Title: PF3D7_1231600 – RNA helicase, Plasmodium falciparum

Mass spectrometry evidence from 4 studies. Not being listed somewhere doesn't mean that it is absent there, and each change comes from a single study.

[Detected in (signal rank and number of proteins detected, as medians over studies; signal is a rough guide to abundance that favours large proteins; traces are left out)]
* gametocytes  #920 of 4300 (1 study)
* cultured cells  #1300 of 3800 (2 studies)
* cultured cells (Plasmodium falciparum with Homo sapiens)  #1300 of 2500 (1 study)
* asexual blood stage (Plasmodium falciparum with Homo sapiens)  #3400 of 5900 (1 study)

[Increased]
* GID2 knockout vs wild type, in Plasmodium falciparum parasites in cultured human red blood cells, whole cell lysate: 1.6-fold (n=5)

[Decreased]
* GD1 knockout vs wild type, day 5, in Plasmodium falciparum gametocytes in cultured human red blood cells: 1.5-fold (n=5)
* DPL deletion vs wild type, day 9, in Plasmodium falciparum IGP2 gametocytes in cultured human red blood cells: 1.6-fold (n=4)
* DPL deletion vs wild type, day 12, in Plasmodium falciparum IGP2 gametocytes in cultured human red blood cells: 1.9-fold (n=4)